== Sus scrofa SIPA1L3 (Signal induced proliferation associated 1 like 3) ==

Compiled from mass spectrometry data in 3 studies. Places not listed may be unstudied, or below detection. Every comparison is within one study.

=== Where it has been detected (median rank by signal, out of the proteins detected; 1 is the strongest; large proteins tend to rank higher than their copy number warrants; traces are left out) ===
anterior pituitary cells	#3500 of 6400 (1 study)
pancreas	#4200 of 6000 (1 study)
pancreatic ductal organoids	#5200 of 8300 (1 study)